**Macaca mulatta RAB2A (small monomeric GTPase)**

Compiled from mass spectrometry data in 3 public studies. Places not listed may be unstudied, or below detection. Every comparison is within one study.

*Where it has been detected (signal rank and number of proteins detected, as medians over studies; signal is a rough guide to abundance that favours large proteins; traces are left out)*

• pituitary gland — rank 210 of 7200 (1 study)
• hypothalamus — rank 330 of 6100 (1 study)
• hippocampus — rank 330 of 5800 (1 study)
• frontal pole — rank 390 of 6000 (1 study)
• superior temporal gyrus — rank 420 of 6000 (1 study)
• carotid artery — rank 420 of 4500 (1 study)
• primary visual cortex — rank 220 of 1200 (1 study)
• entorhinal cortex — rank 240 of 1300 (1 study)
• supramarginal gyrus — rank 530 of 6200 (1 study)
• thyroid gland — rank 480 of 5000 (1 study)
• pancreas — rank 520 of 5300 (1 study)
• aortic arch — rank 510 of 4800 (1 study)
• stomach — rank 630 of 6600 (1 study)
• duodenum — rank 600 of 5900 (1 study)
• adrenal gland — rank 680 of 7100 (1 study)
• cecum — rank 650 of 6500 (1 study)
• fallopian tube — rank 700 of 6400 (1 study)
• lung — rank 710 of 6200 (1 study)
• dorsolateral prefrontal cortex — rank 310 of 1100 (1 study)
• seminal plasma — rank 400 of 1600 (1 study)
• kidney — rank 780 of 5900 (1 study)
• liver — rank 730 of 4900 (1 study)
• ileocecum — rank 770 of 5300 (1 study)
• thymus — rank 880 of 6800 (1 study)
• femoral vein — rank 630 of 3300 (1 study)
• skin of back — rank 890 of 5300 (1 study)
• facial skin — rank 730 of 3400 (1 study)
• spleen — rank 1000 of 6400 (1 study)
• ovary — rank 850 of 4400 (1 study)
• uterus — rank 920 of 4800 (1 study)
• heart — rank 820 of 3300 (1 study)
• femoral artery — rank 870 of 3500 (1 study)
• skeletal muscle — rank 1000 of 2000 (1 study)